**rpoB – DNA-directed RNA polymerase subunit beta, Streptococcus pneumoniae [Q97NQ7]**

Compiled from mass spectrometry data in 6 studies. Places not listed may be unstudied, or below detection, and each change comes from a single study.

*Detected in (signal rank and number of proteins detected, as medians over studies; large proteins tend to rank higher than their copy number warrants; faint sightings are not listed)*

  cultured cells  no. 38 of 1100 (4 studies, 16 to 150)

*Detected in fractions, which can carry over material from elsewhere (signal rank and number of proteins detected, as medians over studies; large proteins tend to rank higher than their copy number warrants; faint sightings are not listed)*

  cultured cells, cell surface  no. 29 of 150 (1 study)
  cultured cells, extracellular vesicles  no. 77 of 660 (1 study)